rpsH (Small ribosomal subunit protein uS8) in Helicobacter pylori [P66622]

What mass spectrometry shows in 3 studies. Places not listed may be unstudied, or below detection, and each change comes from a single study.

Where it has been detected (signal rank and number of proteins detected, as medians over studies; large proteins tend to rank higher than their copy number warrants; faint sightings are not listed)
- cultured cells	no. 160 of 1100 (3 studies, 130 to 250)

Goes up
- shaving supernatant of live Helicobacter pylori strain J99 cells | trypsin shaving vs no trypsin, 10 min, unfixed cells | 4.7× (n=4)
- shaving supernatant of live Helicobacter pylori strain J99 cells | trypsin shaving vs no trypsin, 20 min, unfixed cells | 10× (n=4)
- shaving supernatant of live Helicobacter pylori strain J99 cells | trypsin shaving vs no trypsin, 30 min, unfixed cells | 11× (n=4)
- shaving supernatant of live Helicobacter pylori strain J99 cells | trypsin shaving vs no trypsin, 10 min, PFA-fixed cells | 2.4× (n=4)
- shaving supernatant of live Helicobacter pylori strain J99 cells | trypsin shaving vs no trypsin, 30 min, PFA-fixed cells | 2.2× (n=4)